# Uncharacterized protein (PP_5399), Pseudomonas putida

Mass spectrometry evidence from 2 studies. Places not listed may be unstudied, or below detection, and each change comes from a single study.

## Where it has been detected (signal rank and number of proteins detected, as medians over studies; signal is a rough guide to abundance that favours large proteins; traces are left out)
cultured cells | no. 1400 of 2600 (1 study)

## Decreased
0.5 uM PQQ vs DMSO, start-phase culture — Pseudomonas putida KT2440 cells — 2× (n=4)
50 uM PQQ vs DMSO, start-phase culture — Pseudomonas putida KT2440 cells — 1.8× (n=4)